# Felis catus CLTB Clathrin light chain

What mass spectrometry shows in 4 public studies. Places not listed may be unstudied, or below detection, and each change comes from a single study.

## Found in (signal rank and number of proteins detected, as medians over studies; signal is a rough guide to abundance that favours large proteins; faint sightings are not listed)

• heart | #310 of 530 (1 study)
• brain | #650 of 1300 (1 study)
• skeletal muscle | #1300 of 2100 (1 study)
• renal cortex | #1600 of 2600 (1 study)